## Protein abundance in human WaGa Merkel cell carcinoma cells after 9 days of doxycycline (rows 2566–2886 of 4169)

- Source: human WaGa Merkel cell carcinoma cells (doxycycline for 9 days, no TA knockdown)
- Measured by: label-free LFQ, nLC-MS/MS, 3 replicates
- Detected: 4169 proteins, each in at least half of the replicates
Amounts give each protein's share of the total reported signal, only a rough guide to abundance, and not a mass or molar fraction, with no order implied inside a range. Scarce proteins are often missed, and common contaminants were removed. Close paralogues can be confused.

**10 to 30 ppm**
- AARSD1, Alanyl-tRNA editing protein Aarsd1
- ACAD8, Isobutyryl-CoA dehydrogenase, mitochondrial
- ACP2, Lysosomal acid phosphatase
- ADI1, Acireductone dioxygenase
- ADISSP, Adipose-secreted signaling protein
- AGA, N(4)-(beta-N-acetylglucosaminyl)-L-asparaginase
- AKAP1, A-kinase anchor protein 1, mitochondrial
- AKT1S1, Proline-rich AKT1 substrate 1
- ALAD, Delta-aminolevulinic acid dehydratase
- ALG5, Dolichyl-phosphate beta-glucosyltransferase
- AP2S1, AP-2 complex subunit sigma
- AP3B2, AP-3 complex subunit beta-2
- APOO, MICOS complex subunit MIC26
- ARFGEF1, Brefeldin A-inhibited guanine nucleotide-exchange protein 1
- ARFIP2, Arfaptin-2
- ARGLU1, Arginine and glutamate-rich protein 1
- ARHGAP4, Rho GTPase-activating protein 4
- ARL8B, ADP-ribosylation factor-like protein 8B
- ARRB2, Beta-arrestin-2
- ASAH1, Acid ceramidase
- ATG7, Ubiquitin-like modifier-activating enzyme ATG7
- ATG9A, Autophagy-related protein 9A
- ATL2, Atlastin-2
- ATP2C1, Calcium-transporting ATPase type 2C member 1
- ATP6V1G1, V-type proton ATPase subunit G 1
- BCKDK, Branched-chain alpha-ketoacid dehydrogenase kinase
- BCR, Breakpoint cluster region protein
- BIRC6, Dual E2 ubiquitin-conjugating enzyme/E3 ubiquitin-protein ligase BIRC6
- BOD1L1, Biorientation of chromosomes in cell division protein 1-like 1
- BPNT2, Golgi-resident adenosine 3',5'-bisphosphate 3'-phosphatase
- BRK1, Protein BRICK1
- C11orf68, UPF0696 protein C11orf68
- CALB1, Calbindin
- CAMSAP3, Calmodulin-regulated spectrin-associated protein 3
- CASP2, Caspase-2
- CBFA2T2, Protein CBFA2T2
- CBX1, Chromobox protein homolog 1
- CBX8, Chromobox protein homolog 8
- CCDC90B, Coiled-coil domain-containing protein 90B, mitochondrial
- CCP110, Centriolar coiled-coil protein of 110 kDa
- CCZ1/CCZ1B, Vacuolar fusion protein CCZ1 homolog
- CD2BP2, CD2 antigen cytoplasmic tail-binding protein 2
- CDC16, Cell division cycle protein 16 homolog
- CDCP1, CUB domain-containing protein 1
- CDK12, Cyclin-dependent kinase 12
- CDKN1C, Cyclin-dependent kinase inhibitor 1C
- CDS2, Phosphatidate cytidylyltransferase 2
- CEP250, Centrosome-associated protein CEP250
- CHCHD6, MICOS complex subunit MIC25
- CLPTM1L, Lipid scramblase CLPTM1L
- CNOT10, CCR4-NOT transcription complex subunit 10
- CNOT3, CCR4-NOT transcription complex subunit 3
- COG5, Conserved oligomeric Golgi complex subunit 5
- COMMD2, COMM domain-containing protein 2
- COPS7A, COP9 signalosome complex subunit 7a
- COQ9, Ubiquinone biosynthesis protein COQ9, mitochondrial
- CORO1B, Coronin-1B
- CPSF4, Cleavage and polyadenylation specificity factor subunit 4
- CRYBG3, Very large A-kinase anchor protein
- CSK, Tyrosine-protein kinase CSK
- CTSA, Lysosomal protective protein
- CWC15, Spliceosome-associated protein CWC15 homolog
- DCAF16, DDB1- and CUL4-associated factor 16
- DCP1A, mRNA-decapping enzyme 1A
- DDI2, Protein DDI1 homolog 2
- DDX3Y, ATP-dependent RNA helicase DDX3Y
- DDX41, Probable ATP-dependent RNA helicase DDX41
- DHX38, Pre-mRNA-splicing factor ATP-dependent RNA helicase PRP16
- DNAJC13, DnaJ homolog subfamily C member 13
- DOCK10, Dedicator of cytokinesis protein 10
- DOCK7, Dedicator of cytokinesis protein 7
- DPP7, Dipeptidyl peptidase 2
- DUS3L, tRNA-dihydrouridine(47) synthase [NAD(P)(+)]-like
- EDC3, Enhancer of mRNA-decapping protein 3
- ELMOD2, ELMO domain-containing protein 2
- EMC4, ER membrane protein complex subunit 4
- EMG1, Ribosomal RNA small subunit methyltransferase NEP1
- EPB41L5/EPB41L4B, Band 4.1-like protein 5
- EPN1, Epsin-1
- ERMP1, Endoplasmic reticulum metallopeptidase 1
- EXOC1, Exocyst complex component 1
- EXOC3, Exocyst complex component 3
- EXOSC8, Exosome complex component RRP43
- FAHD1, Oxaloacetate tautomerase FAHD1, mitochondrial
- FAM120B, Constitutive coactivator of peroxisome proliferator-activated receptor gamma
- FAM91A1, Protein FAM91A1
- FN3KRP, Ketosamine-3-kinase
- FNBP4, Formin-binding protein 4
- FOXP4, Forkhead box protein P4
- FTSJ3, pre-rRNA 2'-O-ribose RNA methyltransferase FTSJ3
- GADD45GIP1, Large ribosomal subunit protein mL64
- GAK, Cyclin-G-associated kinase
- GCA, Grancalcin
- GCAT, 2-amino-3-ketobutyrate coenzyme A ligase, mitochondrial
- GMNN, Geminin
- GMPPA, Mannose-1-phosphate guanylyltransferase regulatory subunit alpha
- GOLGA3, Golgin subfamily A member 3
- GOLGA5, Golgin subfamily A member 5
- GOLPH3, Golgi phosphoprotein 3
- GPAA1, GPI-anchor transamidase component GPAA1
- GPAM, Glycerol-3-phosphate acyltransferase 1, mitochondrial
- GRN, Progranulin
- GTPBP3, 5-taurinomethyluridine-[tRNA] synthase subunit GTPB3, mitochondrial
- HCCS, Holocytochrome c-type synthase
- HDAC3, Histone deacetylase 3
- HDDC2, 5'-deoxynucleotidase HDDC2
- HECTD4, Probable E3 ubiquitin-protein ligase HECTD4
- HELLS, Lymphoid-specific helicase
- HERC4, Probable E3 ubiquitin-protein ligase HERC4
- HID1, Protein HID1
- HMBS, Porphobilinogen deaminase
- HPDL, 4-hydroxyphenylpyruvate dioxygenase-like protein
- HSD17B7, 3-keto-steroid reductase/17-beta-hydroxysteroid dehydrogenase 7
- IFT27, Intraflagellar transport protein 27 homolog
- INTS10, Integrator complex subunit 10
- INTS11, Integrator complex subunit 11
- INTS14, Integrator complex subunit 14
- INTS2, Integrator complex subunit 2
- IRF2BPL, Probable E3 ubiquitin-protein ligase IRF2BPL
- ISY1, Pre-mRNA-splicing factor ISY1 homolog
- JAG2, Protein jagged-2
- KIAA2013, Uncharacterized protein KIAA2013
- KIF11, Kinesin-like protein KIF11
- KIF13B, Kinesin-like protein KIF13B
- KPNA4, Importin subunit alpha-3
- KSR1, Kinase suppressor of Ras 1
- LAMB1, Laminin subunit beta-1
- LAMTOR1, Ragulator complex protein LAMTOR1
- LAMTOR3, Ragulator complex protein LAMTOR3
- LAMTOR5, Ragulator complex protein LAMTOR5
- LHX4/LHX3, LIM/homeobox protein Lhx4
- LMAN2L, VIP36-like protein
- LNPEP, Leucyl-cystinyl aminopeptidase
- LYAR, Cell growth-regulating nucleolar protein
- LYRM7, Complex III assembly factor LYRM7
- MANBA, Beta-mannosidase
- MAP1LC3B2/MAP1LC3B/MAP1LC3A, Microtubule-associated protein 1 light chain 3 beta 2
- MAP2K3, Dual specificity mitogen-activated protein kinase kinase 3
- MAPK3, Mitogen-activated protein kinase 3
- MAPK8IP3, C-Jun-amino-terminal kinase-interacting protein 3
- MBOAT7, Membrane-bound acylglycerophosphatidylinositol O-acyltransferase MBOAT7
- MECP2, Methyl-CpG-binding protein 2
- MED14, Mediator of RNA polymerase II transcription subunit 14
- MED27, Mediator of RNA polymerase II transcription subunit 27
- MIEN1, Migration and invasion enhancer 1
- MMGT1, ER membrane protein complex subunit 5
- MPHOSPH10, U3 small nucleolar ribonucleoprotein protein MPP10
- MRPL11, Large ribosomal subunit protein uL11m
- MRPL14, Large ribosomal subunit protein uL14m
- MRPL18, Large ribosomal subunit protein uL18m
- MRPL2, Large ribosomal subunit protein uL2m
- MRPL23, Large ribosomal subunit protein uL23m
- MRPL24, Large ribosomal subunit protein uL24m
- MRPL28, Large ribosomal subunit protein bL28m
- MRPL40, Large ribosomal subunit protein mL40
- MRPL46, Large ribosomal subunit protein mL46
- MRPL48, Large ribosomal subunit protein mL48
- MRPL50, Large ribosomal subunit protein mL50
- MRPS10, Small ribosomal subunit protein uS10m
- MRPS15, Small ribosomal subunit protein uS15m
- MRPS17, Small ribosomal subunit protein uS17m
- MRPS18B, Small ribosomal subunit protein mS40
- MT-ND1, NADH-ubiquinone oxidoreductase chain 1
- MTCL2, Microtubule cross-linking factor 2
- MYT1, Myelin transcription factor 1
- NAGA, Alpha-N-acetylgalactosaminidase
- NAT14, Probable N-acetyltransferase 14
- NBAS, NBAS subunit of NRZ tethering complex
- NBN, Nibrin
- NDUFAF2, NADH dehydrogenase [ubiquinone] 1 alpha subcomplex assembly factor 2
- NDUFB4, NADH dehydrogenase [ubiquinone] 1 beta subcomplex subunit 4
- NDUFB9, NADH dehydrogenase [ubiquinone] 1 beta subcomplex subunit 9
- NDUFV2, NADH dehydrogenase [ubiquinone] flavoprotein 2, mitochondrial
- NEK9, Serine/threonine-protein kinase Nek9
- NEMF, Ribosome quality control complex subunit NEMF
- NENF, Neudesin
- NFS1, Cysteine desulfurase
- NFYA, Nuclear transcription factor Y subunit alpha
- NFYC, Nuclear transcription factor Y subunit gamma
- NOP2, 28S rRNA (cytosine(4447)-C(5))-methyltransferase
- NRBP1, Nuclear receptor-binding protein
- NRF1, Nuclear respiratory factor 1
- NUBP2, Cytosolic Fe-S cluster assembly factor NUBP2
- NUP43, Nucleoporin Nup43
- NYNRIN, Protein NYNRIN
- OSBPL11, Oxysterol-binding protein-related protein 11
- OSBPL9, Oxysterol-binding protein-related protein 9
- OSTF1, Osteoclast-stimulating factor 1
- P4HA1, Prolyl 4-hydroxylase subunit alpha-1
- PALS2, Protein PALS2
- PARN, Poly(A)-specific ribonuclease PARN
- PCNP, PEST proteolytic signal-containing nuclear protein
- PCYOX1L, Prenylcysteine oxidase 1-like
- PDLIM3, PDZ and LIM domain protein 3
- PHF10, PHD finger protein 10
- PICALM, Phosphatidylinositol-binding clathrin assembly protein
- PIR, Pirin
- PKN2, Serine/threonine-protein kinase N2
- PLEKHA6, Pleckstrin homology domain-containing family A member 6
- PLGRKT, Plasminogen receptor (KT)
- PLPBP, Pyridoxal phosphate homeostasis protein
- POLE2, DNA polymerase epsilon subunit 2
- POLR1B, DNA-directed RNA polymerase I subunit RPA2
- POLR1D, DNA-directed RNA polymerases I and III subunit RPAC2
- POLR2I, DNA-directed RNA polymerase II subunit RPB9
- POLR3A, DNA-directed RNA polymerase III subunit RPC1
- POU3F2, POU domain, class 3, transcription factor 2
- PPIE, Peptidyl-prolyl cis-trans isomerase E
- PPIH, Peptidyl-prolyl cis-trans isomerase H
- PPIL1, Peptidyl-prolyl cis-trans isomerase-like 1
- PPIL3, Peptidyl-prolyl cis-trans isomerase-like 3
- PPP1R14B, Protein phosphatase 1 regulatory subunit 14B
- PPP1R2/PPP1R2B, Protein phosphatase inhibitor 2
- PPP1R21, Protein phosphatase 1 regulatory subunit 21
- PPP2R5C, Serine/threonine-protein phosphatase 2A 56 kDa regulatory subunit gamma isoform
- PPP2R5E, Serine/threonine-protein phosphatase 2A 56 kDa regulatory subunit epsilon isoform
- PRCC, Proline-rich protein PRCC
- PRKAA1, 5'-AMP-activated protein kinase catalytic subunit alpha-1
- PRPSAP1, Phosphoribosyl pyrophosphate synthase-associated protein 1
- PRR36, Proline-rich protein 36
- PRRC2A, Protein PRRC2A
- PSMD10, 26S proteasome non-ATPase regulatory subunit 10
- PSME4, Proteasome activator complex subunit 4
- PSMG3, Proteasome assembly chaperone 3
- PTBP3, Polypyrimidine tract-binding protein 3
- PTPN2, Tyrosine-protein phosphatase non-receptor type 2
- PTPN23, Tyrosine-protein phosphatase non-receptor type 23
- PTRH2, Peptidyl-tRNA hydrolase 2, mitochondrial
- PURA, Transcriptional activator protein Pur-alpha
- RAP1A, Ras-related protein Rap-1A
- RAP1GAP, Rap1 GTPase-activating protein 1
- RBBP6, E3 ubiquitin-protein ligase RBBP6
- RBFOX1/RBFOX2/RBFOX3, RNA binding protein fox-1 homolog 1
- RDH10, Retinol dehydrogenase 10
- REPS1, RalBP1-associated Eps domain-containing protein 1
- REXO2, Oligoribonuclease, mitochondrial
- RHOG, Rho-related GTP-binding protein RhoG
- RIPK1, Receptor-interacting serine/threonine-protein kinase 1
- RNASEH2A, Ribonuclease H2 subunit A
- RNASEH2C, Ribonuclease H2 subunit C
- RRP1B, Ribosomal RNA processing protein 1 homolog B
- RSRC2, Arginine/serine-rich coiled-coil protein 2
- RWDD1, RWD domain-containing protein 1
- SAMD4B, Protein Smaug homolog 2
- SCAMP2, Secretory carrier-associated membrane protein 2
- SENP3, Sentrin-specific protease 3
- SEPTIN5, Septin-5
- SERPINB5, Serpin B5
- SF3B4, Splicing factor 3B subunit 4
- SH3BP4, SH3 domain-binding protein 4
- SHPK, Sedoheptulokinase
- SHPRH, E3 ubiquitin-protein ligase SHPRH
- SLC27A2, Long-chain fatty acid transport protein 2
- SLC44A1, Choline transporter-like protein 1
- SLC4A1AP, Kanadaptin
- SLC7A1, High affinity cationic amino acid transporter 1
- SLC7A4, Cationic amino acid transporter 4
- SMAD2/SMAD3, Mothers against decapentaplegic homolog 2
- SMPD4, Sphingomyelin phosphodiesterase 4
- SNAP91, Clathrin coat assembly protein AP180
- SORT1, Sortilin
- SPR, Sepiapterin reductase
- SREK1, Splicing regulatory glutamine/lysine-rich protein 1
- SRP19, Signal recognition particle 19 kDa protein
- SRR, Serine racemase
- STK26, Serine/threonine-protein kinase 26
- STRN4, Striatin-4
- STXBP3, Syntaxin-binding protein 3
- SWAP70, Switch-associated protein 70
- TAMM41, Phosphatidate cytidylyltransferase, mitochondrial
- TANC2, Protein TANC2
- TASOR2, Protein TASOR 2
- TBC1D5, TBC1 domain family member 5
- TBL2, Transducin beta-like protein 2
- TBP/TBPL2, TATA-box-binding protein
- TDP2, Tyrosyl-DNA phosphodiesterase 2
- TEAD1/TEAD4/TEAD3/…, Transcriptional enhancer factor TEF-1
- TFB1M, Dimethyladenosine transferase 1, mitochondrial
- TIMM10, Mitochondrial import inner membrane translocase subunit Tim10
- TIMM23/TIMM23B, Mitochondrial import inner membrane translocase subunit Tim23
- TMCO1, Calcium load-activated calcium channel
- TMED8, Protein TMED8
- TMEM126A, Transmembrane protein 126A
- TMEM68, DGAT1/2-independent enzyme synthesizing storage lipids
- TMTC3, Protein O-mannosyl-transferase TMTC3
- TMX2, Thioredoxin-related transmembrane protein 2
- TOPBP1, DNA topoisomerase 2-binding protein 1
- TOX4, TOX high mobility group box family member 4
- TRIP4, Activating signal cointegrator 1
- TTC5, Tetratricopeptide repeat protein 5
- TTI1, TELO2-interacting protein 1 homolog
- TTN, Titin
- TUBGCP3, Gamma-tubulin complex component 3
- UBAP2, Ubiquitin-associated protein 2
- UBE2C, Ubiquitin-conjugating enzyme E2 C
- UBE2T, Ubiquitin-conjugating enzyme E2 T
- UBL4A, Ubiquitin-like protein 4A
- UCK2, Uridine-cytidine kinase 2
- UQCC1, Ubiquinol-cytochrome c reductase complex assembly factor 1
- URB2, Unhealthy ribosome biogenesis protein 2 homolog
- USP34, Ubiquitin carboxyl-terminal hydrolase 34
- VCPIP1, Deubiquitinating protein VCPIP1
- VIPAS39, Spermatogenesis-defective protein 39 homolog
- VKORC1, Vitamin K epoxide reductase complex subunit 1
- VKORC1L1, Vitamin K epoxide reductase complex subunit 1-like protein 1
- VPS13C, Intermembrane lipid transfer protein VPS13C
- VPS26C, Vacuolar protein sorting-associated protein 26C
- VPS33B, Vacuolar protein sorting-associated protein 33B
- VPS35L, VPS35 endosomal protein-sorting factor-like
- VPS4A, Vacuolar protein sorting-associated protein 4A
- WASHC5, WASH complex subunit 5
- WDR5, WD repeat-containing protein 5
- YIPF4, Protein YIPF4
- YME1L1, ATP-dependent zinc metalloprotease YME1L1
- ZC3H11A, Zinc finger CCCH domain-containing protein 11A
- ZC3HC1, Zinc finger C3HC-type protein 1
- ZFPL1, Zinc finger protein-like 1
- ZNF451, E3 SUMO-protein ligase ZNF451
- ZNF512, Zinc finger protein 512
- ZNF512B, Zinc finger protein 512B
- ZPR1, Zinc finger protein ZPR1